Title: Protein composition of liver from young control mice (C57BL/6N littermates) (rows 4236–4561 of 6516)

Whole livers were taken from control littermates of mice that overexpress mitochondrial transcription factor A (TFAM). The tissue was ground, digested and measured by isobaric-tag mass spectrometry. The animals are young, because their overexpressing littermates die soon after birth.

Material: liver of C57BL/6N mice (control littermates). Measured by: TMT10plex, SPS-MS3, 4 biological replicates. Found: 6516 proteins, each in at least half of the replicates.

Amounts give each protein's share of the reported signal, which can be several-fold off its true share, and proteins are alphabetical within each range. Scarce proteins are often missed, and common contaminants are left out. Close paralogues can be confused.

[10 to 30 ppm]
* Abhd16a – Phosphatidylserine lipase ABHD16A [Q9Z1Q2]
* Abl1 – Tyrosine-protein kinase ABL1 [P00520]
* Abt1 – Activator of basal transcription 1 [Q9QYL7]
* Acan – Aggrecan core protein [Q61282]
* Acot8 – Acyl-coenzyme A thioesterase 8 [P58137]
* Actr8 – Actin-related protein 8 [Q8R2S9]
* Adar – Double-stranded RNA-specific adenosine deaminase [Q99MU3]
* Ago1 – Protein argonaute-1 [Q8CJG1]
* Amy1 – Alpha-amylase 1 [P00687]
* Ang – Angiogenin [P21570]
* Ankrd44 – Serine/threonine-protein phosphatase 6 regulatory ankyrin repeat subunit B [B2RXR6]
* Apobr – Apolipoprotein B receptor [Q8VBT6]
* App – Amyloid-beta precursor protein [P12023]
* Aqp1 – Aquaporin-1 [Q02013]
* Arid2 – AT-rich interactive domain-containing protein 2 [E9Q7E2]
* Arnt – Aryl hydrocarbon receptor nuclear translocator [P53762]
* Asap1 – Arf-GAP with SH3 domain, ANK repeat and PH domain-containing protein 1 [Q9QWY8]
* Ascc1 – Activating signal cointegrator 1 complex subunit 1 [Q9D8Z1]
* Atpaf2 – ATP synthase mitochondrial F1 complex assembly factor 2 [Q91YY4]
* Atxn1 – Ataxin-1 [P54254]
* Atxn1l – Ataxin-1-like [P0C7T6]
* Aven – Cell death regulator Aven [Q9D9K3]
* B4galnt1 – Beta-1,4 N-acetylgalactosaminyltransferase 1 [Q09200]
* Bag2 – BAG family molecular chaperone regulator 2 [Q91YN9]
* Bckdhb – 2-oxoisovalerate dehydrogenase subunit beta, mitochondrial [Q6P3A8]
* Bcr – Breakpoint cluster region protein [Q6PAJ1]
* Bcs1l – Mitochondrial chaperone BCS1 [Q9CZP5]
* Bpnt2 – Golgi-resident adenosine 3',5'-bisphosphate 3'-phosphatase [Q80V26]
* Bptf – Bromodomain PHD finger transcription factor [E9Q6A7]
* Camsap2 – Calmodulin-regulated spectrin-associated protein 2 [Q8C1B1]
* Cant1 – Soluble calcium-activated nucleotidase 1 [Q8VCF1]
* Cars2 – Probable cysteine--tRNA ligase, mitochondrial [Q8BYM8]
* Ccdc127 – Coiled-coil domain-containing protein 127 [Q3TC33]
* Ccdc137 – Coiled-coil domain-containing protein 137 [Q8R0K4]
* Cd1d2/Cd1d1 – Antigen-presenting glycoprotein CD1d2 [P11610]
* Cd5l – CD5 antigen-like [Q9QWK4]
* Cdk5 – Cyclin-dependent kinase 5 [P49615]
* Cdkn2aipnl – CDKN2AIP N-terminal-like protein [Q9D211]
* Cdr2l – Cerebellar degeneration-related protein 2-like [A2A6T1]
* Cenpu – Centromere protein U [Q8C4M7]
* Cep164 – Centrosomal protein of 164 kDa [Q5DU05]
* Cfap36 – Cilia- and flagella-associated protein 36 [Q8C6E0]
* Ciao1 – Probable cytosolic iron-sulfur protein assembly protein CIAO1 [Q99KN2]
* Ciao2a – Cytosolic iron-sulfur assembly component 2A [Q9DCL2]
* Ciao2b – Cytosolic iron-sulfur assembly component 2B [Q9D187]
* Cnot9 – CCR4-NOT transcription complex subunit 9 [Q9JKY0]
* Cog3 – Conserved oligomeric Golgi complex subunit 3 [Q8CI04]
* Cog4 – Conserved oligomeric Golgi complex subunit 4 [Q8R1U1]
* Cog7 – Conserved oligomeric Golgi complex subunit 7 [Q3UM29]
* Col2a1 – Collagen alpha-1(II) chain [P28481]
* Col4a1 – Collagen alpha-1(IV) chain [P02463]
* Col6a5 – Collagen alpha-5(VI) chain [A6H584]
* Commd2 – COMM domain-containing protein 2 [Q8BXC6]
* Crtc3 – CREB-regulated transcription coactivator 3 [Q91X84]
* Ctsk – Cathepsin K [P55097]
* Ctso – Cathepsin O [Q8BM88]
* Cwf19l2 – CWF19-like protein 2 [Q8BG79]
* Cyp39a1 – 24-hydroxycholesterol 7-alpha-hydroxylase [Q9JKJ9]
* Ddc – Aromatic-L-amino-acid decarboxylase [O88533]
* Dguok – Deoxyguanosine kinase, mitochondrial [Q9QX60]
* Dhps – Deoxyhypusine synthase [Q3TXU5]
* Dis3l – DIS3-like exonuclease 1 [Q8C0S1]
* Dlc1 – Rho GTPase-activating protein 7 [Q9R0Z9]
* Dnph1 – 5-hydroxymethyl-dUMP N-hydrolase [Q80VJ3]
* Dtnbp1 – Dysbindin [Q91WZ8]
* Dus3l – tRNA-dihydrouridine(47) synthase [NAD(P)(+)]-like [Q91XI1]
* Ear2 – Eosinophil cationic protein 2 [P97425]
* Eif2b3 – Translation initiation factor eIF2B subunit gamma [B1AUN3]
* Eif2s3y – Eukaryotic translation initiation factor 2 subunit 3, Y-linked [Q9Z0N2]
* Eif3m – Eukaryotic translation initiation factor 3 subunit M [Q99JX4]
* Elf1 – ETS-related transcription factor Elf-1 [Q60775]
* Elf2 – ETS-related transcription factor Elf-2 [Q9JHC9]
* Elp4 – Elongator complex protein 4 [Q9ER73]
* Eml3 – Echinoderm microtubule-associated protein-like 3 [Q8VC03]
* Enah – Protein enabled homolog [E9QKR1]
* Enpp3 – Ectonucleotide pyrophosphatase/phosphodiesterase family member 3 [Q6DYE8]
* Epdr1 – Mammalian ependymin-related protein 1 [Q99M71]
* Ephb4 – Ephrin type-B receptor 4 [P54761]
* Ercc5 – DNA excision repair protein ERCC-5 [P35689]
* Esrp2 – Epithelial splicing regulatory protein 2 [Q8K0G8]
* Eva1a – Protein eva-1 homolog A [Q91WM6]
* Exosc7 – Exosome complex exonuclease RRP42 [Q9D0M0]
* Fam234b – Protein FAM234B [Q8BYI8]
* Fam98c – Family with sequence similarity 98, member C [E9PYD1]
* Fbln1 – Fibulin-1 [Q08879]
* Fcer1g – High affinity immunoglobulin epsilon receptor subunit gamma [P20491]
* Fgfr1op2 – FGFR1 oncogene partner 2 homolog [Q9CRA9]
* Flt4 – Vascular endothelial growth factor receptor 3 [P35917]
* Foxred1 – FAD-dependent oxidoreductase domain-containing protein 1 [Q3TQB2]
* Fto – Alpha-ketoglutarate-dependent dioxygenase FTO [Q8BGW1]
* Gatd1 – Glutamine amidotransferase-like class 1 domain-containing protein 1 [Q8BFQ8]
* Gkap1 – G kinase-anchoring protein 1 [Q9JMB0]
* Gm7694 – Predicted gene 7694 [J3QNH8]
* Gnl3l – Guanine nucleotide-binding protein-like 3-like protein [Q6PGG6]
* Gosr1 – Golgi SNAP receptor complex member 1 [O88630]
* Gsta1 – Glutathione S-transferase A1 [P13745]
* Gtf2e1 – General transcription factor IIE subunit 1 [Q9D0D5]
* Gtf2f1 – General transcription factor IIF subunit 1 [Q3THK3]
* Gtf3c3 – General transcription factor IIIC, polypeptide 3 [Q3TMP1]
* Gucy1b1 – Guanylate cyclase soluble subunit beta-1 [O54865]
* Gulp1 – PTB domain-containing engulfment adapter protein 1 [Q8K2A1]
* Gzma – Granzyme A [P11032]
* Hat1 – Histone acetyltransferase type B catalytic subunit [Q8BY71]
* Herc1 – HECT-type E3 ubiquitin transferase [E9PZP8]
* Hgfac – Hepatocyte growth factor activator serine protease [Q9R098]
* Higd1a – HIG1 domain family member 1A, mitochondrial [Q9JLR9]
* Hmg20a – High mobility group protein 20A [Q9DC33]
* Hnf4a – Hepatocyte nuclear factor 4-alpha [P49698]
* Hnmt – Histamine N-methyltransferase [Q91VF2]
* Homer3 – Homer protein homolog 3 [Q99JP6]
* Hscb – Iron-sulfur cluster co-chaperone protein HscB [Q8K3A0]
* Ifi205a – Interferon-activable protein 205-A [Q8CGE8]
* Ifit3 – Interferon-induced protein with tetratricopeptide repeats 3 [Q64345]
* Ighg3 – Ig gamma-3 chain C region [P03987]
* Ighv1-18 – Immunoglobulin heavy variable V1-18 [A0A0A6YXN4]
* Ikbkg – NF-kappa-B essential modulator [O88522]
* Ilrun – Protein ILRUN [Q3TT38]
* Inhbc – Inhibin beta C chain [P55104]
* Iqsec1 – IQ motif and SEC7 domain-containing protein 1 [Q8R0S2]
* Irgm1 – Immunity-related GTPase family M protein 1 [Q60766]
* Kat7 – Histone acetyltransferase KAT7 [Q5SVQ0]
* Katna1 – Katanin p60 ATPase-containing subunit A1 [Q9WV86]
* Kctd12b – Potassium channel tetramerisation domain containing 12b [Q8C7J6]
* Khnyn – Protein KHNYN [Q80U38]
* Kiaa0319l – Dyslexia-associated protein KIAA0319-like protein [Q8K135]
* Kifc3 – Kinesin-like protein KIFC3 [O35231]
* Kmt2d – Histone-lysine N-methyltransferase 2D [Q6PDK2]
* Kpna6 – Importin subunit alpha-7 [O35345]
* Lect2 – Leukocyte cell-derived chemotaxin-2 [O88803]
* Lgalsl – Galectin-related protein [Q8VED9]
* Lin54 – Protein lin-54 homolog [Q571G4]
* Lipc – Hepatic triacylglycerol lipase [P27656]
* Lipe – Hormone-sensitive lipase [P54310]
* Lpin2 – Phosphatidate phosphatase LPIN2 [Q99PI5]
* Lrg1 – Leucine-rich HEV glycoprotein [Q91XL1]
* Lrsam1 – E3 ubiquitin-protein ligase LRSAM1 [Q80ZI6]
* Lsm14b – Protein LSM14 homolog B [Q8CGC4]
* Ltv1 – Protein LTV1 homolog [Q6NSQ7]
* Map1lc3b – Microtubule-associated protein 1 light chain 3 beta [Q9CQV6]
* Map3k7 – Mitogen-activated protein kinase kinase kinase 7 [Q62073]
* Marf1 – Meiosis regulator and mRNA stability factor 1 [Q8BJ34]
* Mb21d2 – Nucleotidyltransferase MB21D2 [Q8C525]
* Mcmbp – Mini-chromosome maintenance complex-binding protein [Q8R3C0]
* Mcrip1 – Mapk-regulated corepressor-interacting protein 1 [Q3UGS4]
* Mettl3 – N(6)-adenosine-methyltransferase catalytic subunit METTL3 [Q8C3P7]
* Micall2 – MICAL-like protein 2 [Q3TN34]
* Mindy1 – Ubiquitin carboxyl-terminal hydrolase MINDY-1 [Q76LS9]
* Mkrn2 – E3 ubiquitin-protein ligase makorin-2 [Q9ERV1]
* Mms19 – MMS19 nucleotide excision repair protein homolog [Q9D071]
* Morc2a – ATPase MORC2A [Q69ZX6]
* Morf4l2 – Mortality factor 4-like protein 2 [Q9R0Q4]
* Mrpl54 – Large ribosomal subunit protein mL54 [Q9CPW3]
* Mrps18a – Large ribosomal subunit protein mL66 [Q99N85]
* Mtmr10 – Myotubularin-related protein 10 [Q7TPM9]
* Mtr – Methionine synthase [A6H5Y3]
* Naa16 – N-alpha-acetyltransferase 16, NatA auxiliary subunit [Q9DBB4]
* Naa20 – N-alpha-acetyltransferase 20 [P61600]
* Nadsyn1 – Glutamine-dependent NAD(+) synthetase [Q711T7]
* Nagk – N-acetyl-D-glucosamine kinase [Q9QZ08]
* Nbr1 – Next to BRCA1 gene 1 protein [P97432]
* Ndufaf6 – NADH dehydrogenase (ubiquinone) complex I, assembly factor 6 [A2AIL4]
* Ndufb8 – NADH dehydrogenase [ubiquinone] 1 beta subcomplex subunit 8, mitochondrial [Q9D6J5]
* Nectin2 – Nectin-2 [P32507]
* Neo1 – Neogenin [P97798]
* Nfkb2 – Nuclear factor NF-kappa-B p100 subunit [Q9WTK5]
* Nfrkb – Nuclear factor related to kappa-B-binding protein [Q6PIJ4]
* Nfyc – Nuclear transcription factor Y subunit gamma [P70353]
* Nhp2 – H/ACA ribonucleoprotein complex subunit 2 [Q9CRB2]
* Nhsl2 – NHS-like protein 2 [B1AXH1]
* Nin – Ninein [Q61043]
* Nmd3 – 60S ribosomal export protein NMD3 [Q99L48]
* Nol6 – Nucleolar protein 6 [Q8R5K4]
* Notch2 – Neurogenic locus notch homolog protein 2 [O35516]
* Nr1h3 – Oxysterols receptor LXR-alpha [Q9Z0Y9]
* Nrde2 – Nuclear exosome regulator NRDE2 [Q80XC6]
* Nsmce2 – E3 SUMO-protein ligase NSE2 [Q91VT1]
* Nsun6 – tRNA (cytosine(72)-C(5))-methyltransferase NSUN6 [Q7TS68]
* Oaf – Out at first protein homolog [Q8QZR4]
* Osgep – tRNA N6-adenosine threonylcarbamoyltransferase [Q8BWU5]
* Pafah1b2 – Platelet-activating factor acetylhydrolase IB subunit alpha2 [Q61206]
* Pafah2 – Platelet-activating factor acetylhydrolase 2, cytoplasmic [Q8VDG7]
* Pak1ip1 – p21-activated protein kinase-interacting protein 1 [Q9DCE5]
* Pank4 – 4'-phosphopantetheine phosphatase [Q80YV4]
* Parp10 – Protein mono-ADP-ribosyltransferase PARP10 [Q8CIE4]
* Parp3 – Protein mono-ADP-ribosyltransferase PARP3 [Q3ULW8]
* Parvb – Beta-parvin [Q9ES46]
* Pdp1 – [Pyruvate dehydrogenase [acetyl-transferring]]-phosphatase 1, mitochondrial [Q3UV70]
* Pdpr – Pyruvate dehydrogenase phosphatase regulatory subunit, mitochondrial [Q7TSQ8]
* Pecam1 – Platelet endothelial cell adhesion molecule [Q08481]
* Pex13 – Peroxisomal membrane protein PEX13 [Q9D0K1]
* Pex3 – Peroxisomal biogenesis factor 3 [Q9QXY9]
* Pgghg – Protein-glucosylgalactosylhydroxylysine glucosidase [Q8BP56]
* Phf10 – PHD finger protein 10 [Q9D8M7]
* Phf14 – PHD finger protein 14 [Q9D4H9]
* Phf2 – Lysine-specific demethylase PHF2 [Q9WTU0]
* Pi4k2a – Phosphatidylinositol 4-kinase type 2-alpha [Q2TBE6]
* Pla2g12b – Group XIIB secretory phospholipase A2-like protein [Q99P27]
* Pld3 – 5'-3' exonuclease PLD3 [O35405]
* Pnkd – Paroxysmal nonkinesiogenic dyskinesia [A0A0R4J1J1]
* Pofut2 – GDP-fucose protein O-fucosyltransferase 2 [Q8VHI3]
* Pogz – Pogo transposable element with ZNF domain [Q8BZH4]
* Polr1e – DNA-directed RNA polymerase I subunit RPA49 [Q8K202]
* Pon3 – Serum paraoxonase/lactonase 3 [Q62087]
* Ppp2r1b – Serine/threonine-protein phosphatase 2A 65 kDa regulatory subunit A beta isoform [Q7TNP2]
* Prkacb – cAMP-dependent protein kinase catalytic subunit beta [P68181]
* Prr12 – Proline-rich protein 12 [E9PYL2]
* Psmg3 – Proteasome assembly chaperone 3 [Q9CZH3]
* Psmg4 – Proteasome assembly chaperone 4 [P0C7N9]
* Ptrhd1 – Putative peptidyl-tRNA hydrolase PTRHD1 [D3Z4S3]
* Pwp1 – Periodic tryptophan protein 1 homolog [Q99LL5]
* Pxk – PX domain-containing protein kinase-like protein [Q8BX57]
* Q8VE95 – UPF0598 protein C8orf82 homolog
* Qrich1 – Transcriptional regulator QRICH1 [Q3UA37]
* Qrsl1 – Glutamyl-tRNA(Gln) amidotransferase subunit A, mitochondrial [Q9CZN8]
* Qsox2 – Sulfhydryl oxidase 2 [Q3TMX7]
* R3hdm2 – R3H domain-containing protein 2 [Q80TM6]
* Rab5b – Ras-related protein Rab-5B [P61021]
* Rabgap1l – Rab GTPase-activating protein 1-like [A6H6A9]
* Ranbp9 – Ran-binding protein 9 [P69566]
* Rap1a – Ras-related protein Rap-1A [P62835]
* Rbbp5 – Retinoblastoma-binding protein 5 [Q8BX09]
* Rbms2 – RNA-binding motif, single-stranded-interacting protein 2 [Q8VC70]
* Rbp4 – Retinol-binding protein 4 [Q00724]
* Rcc1l – RCC1-like G exchanging factor-like protein [Q9CYF5]
* Rcor3 – REST corepressor 3 [Q6PGA0]
* Rfx1 – MHC class II regulatory factor RFX1 [P48377]
* Rgl3 – Ral guanine nucleotide dissociation stimulator-like 3 [Q3UYI5]
* Rheb – GTP-binding protein Rheb [Q921J2]
* Rhot1 – Mitochondrial Rho GTPase 1 [Q8BG51]
* Rhot2 – Mitochondrial Rho GTPase 2 [Q8JZN7]
* Rictor – Rapamycin-insensitive companion of mTOR [Q6QI06]
* Ripor1 – Rho family-interacting cell polarization regulator 1 [Q68FE6]
* Rmdn2 – Regulator of microtubule dynamics protein 2 [Q8BSE0]
* Rnaseh2a – Ribonuclease H2 subunit A [Q9CWY8]
* Rngtt – mRNA-capping enzyme [O55236]
* Rpa2 – Replication protein A 32 kDa subunit [Q62193]
* Rpe – Ribulose-phosphate 3-epimerase [Q8VEE0]
* Rplp1 – Large ribosomal subunit protein P1 [P47955]
* Rps6kb1 – Ribosomal protein S6 kinase beta-1 [Q8BSK8]
* Rptor – Regulatory-associated protein of mTOR [Q8K4Q0]
* Rsbn1l – Round spermatid basic protein 1-like [D3Z0K6]
* Rsrc1 – Serine/Arginine-related protein 53 [Q9DBU6]
* Rtn1 – Reticulon-1 [Q8K0T0]
* Sar1b – Small COPII coat GTPase SAR1B [Q9CQC9]
* Sccpdh – Saccharopine dehydrogenase-like oxidoreductase [Q8R127]
* Scfd2 – Sec1 family domain-containing protein 2 [Q8BTY8]
* Scnm1 – Sodium channel modifier 1 [Q8K136]
* Sco2 – Protein SCO2 homolog, mitochondrial [Q8VCL2]
* Sdad1 – Protein SDA1 homolog [Q80UZ2]
* Selenof – Selenoprotein F [Q9ERR7]
* Senp3 – Sentrin-specific protease 3 [Q9EP97]
* Serpina3m – Serine protease inhibitor A3M [Q03734]
* Serpina7 – Thyroxine-binding globulin [P61939]
* Serpinb9 – Leukocyte elastase inhibitor [O08797]
* Shb – SH2 domain-containing adapter protein B [Q6PD21]
* Skic8 – Superkiller complex protein 8 [Q9ERF3]
* Slc12a7 – Solute carrier family 12 member 7 [Q9WVL3]
* Slc20a2 – Sodium-dependent phosphate transporter 2 [Q80UP8]
* Slc25a16 – Solute carrier family 25 member 16 [Q8C0K5]
* Slc25a21 – Mitochondrial 2-oxodicarboxylate carrier [Q8BZ09]
* Slc35a3 – Solute carrier family 35 (UDP-N-acetylglucosamine (UDP-GlcNAc) transporter), member 3 [E9Q3V2]
* Slc35e1 – Solute carrier family 35 member E1 [Q8CD26]
* Smc6 – Structural maintenance of chromosomes protein 6 [Q924W5]
* Smim20 – Small integral membrane protein 20 [D3Z7Q2]
* Smoc1 – SPARC-related modular calcium-binding protein 1 [Q8BLY1]
* Smpdl3a – Cyclic GMP-AMP phosphodiesterase SMPDL3A [P70158]
* Sms – Spermine synthase [P97355]
* Snrnp27 – U4/U6.U5 small nuclear ribonucleoprotein 27 kDa protein [Q8K194]
* Spats2l – SPATS2-like protein [Q91WJ7]
* Srcap – Snf2-related CREBBP activator protein [A0A087WNX7]
* Srpk1 – SRSF protein kinase 1 [O70551]
* Srxn1 – Sulfiredoxin-1 [Q9D975]
* Stambp – STAM-binding protein [Q9CQ26]
* Stat5a – Signal transducer and activator of transcription 5A [P42230]
* Steap3 – Metalloreductase STEAP3 [Q8CI59]
* Stfa1 – Stefin-1 [P35175]
* Stmn2 – Stathmin-2 [P55821]
* Stx6 – Syntaxin-6 [Q9JKK1]
* Stx7 – Syntaxin-7 [O70439]
* Sumf1 – Formylglycine-generating enzyme [Q8R0F3]
* Syk – Tyrosine-protein kinase SYK [P48025]
* Tab1 – TGF-beta-activated kinase 1 and MAP3K7-binding protein 1 [Q8CF89]
* Taf10 – Transcription initiation factor TFIID subunit 10 [Q8K0H5]
* Tap2 – Antigen peptide transporter 2 [P36371]
* Tapbp – Tapasin [Q9R233]
* Tapbpl – Tapasin-related protein [Q8VD31]
* Tasor2 – Protein TASOR 2 [Q5DTT3]
* TCAIM – T-cell activation inhibitor, mitochondrial [Q66JZ4]
* Tfb1m – Dimethyladenosine transferase 1, mitochondrial [Q8JZM0]
* Tgfb1i1 – Transforming growth factor beta-1-induced transcript 1 protein [Q62219]
* Timm29 – Mitochondrial import inner membrane translocase subunit Tim29 [Q8BGX2]
* Tnip1 – TNFAIP3-interacting protein 1 [Q9WUU8]
* Tnrc6c – Trinucleotide repeat-containing gene 6C protein [Q3UHC0]
* Tom1l2 – TOM1-like protein 2 [Q5SRX1]
* Tprg1l – Tumor protein p63-regulated gene 1-like protein [Q9DBS2]
* Tpx2 – Targeting protein for Xklp2 [A2APB8]
* Trabd – TraB domain-containing protein [Q99JY4]
* Trappc4 – Trafficking protein particle complex subunit 4 [Q9ES56]
* Trim3 – Tripartite motif-containing protein 3 [Q9R1R2]
* Trmt6 – tRNA (adenine(58)-N(1))-methyltransferase non-catalytic subunit TRM6 [Q8CE96]
* Tsc22d4 – TSC22 domain family protein 4 [Q9EQN3]
* Tstd3 – Thiosulfate sulfurtransferase/rhodanese-like domain-containing protein 3 [Q9D0B5]
* Ttll12 – Tubulin--tyrosine ligase-like protein 12 [Q3UDE2]
* Txn2 – Thioredoxin, mitochondrial [P97493]
* Tyk2 – Non-receptor tyrosine-protein kinase TYK2 [Q9R117]
* Ube2g1 – Ubiquitin-conjugating enzyme E2 G1 [P62254]
* Ube2r2 – Ubiquitin-conjugating enzyme E2 R2 [Q6ZWZ2]
* Ube2v1 – Ubiquitin-conjugating enzyme E2 variant 1 [Q9CZY3]
* Uhrf2 – E3 ubiquitin-protein ligase UHRF2 [Q7TMI3]
* Uros – Uroporphyrinogen-III synthase [P51163]
* Usf2 – Upstream stimulatory factor 2 [Q64705]
* Usp24 – Ubiquitin carboxyl-terminal hydrolase 24 [B1AY13]
* Uvrag – UV radiation resistance-associated protein [Q8K245]
* Vhl – von Hippel-Lindau disease tumor suppressor [P40338]
* Vrk3 – Serine/threonine-protein kinase VRK3 [Q8K3G5]
* Washc5 – WASH complex subunit 5 [Q8C2E7]
* Wdr81 – WD repeat-containing protein 81 [Q5ND34]
* Wdr82 – WD repeat-containing protein 82 [Q8BFQ4]
* Wipf3 – WAS/WASL-interacting protein family member 3 [P0C7L0]
* Xiap – E3 ubiquitin-protein ligase XIAP [Q60989]
* Xrcc1 – DNA repair protein XRCC1 [Q60596]
* Yipf3 – Protein YIPF3 [Q3UDR8]
* Ykt6 – Synaptobrevin homolog YKT6 [Q9CQW1]
* Zfp384 – Zinc finger protein 384 [D3YX49]
* Znf593 – Zinc finger protein 593 [Q9DB42]
* Znf830 – Zinc finger protein 830 [Q8R1N0]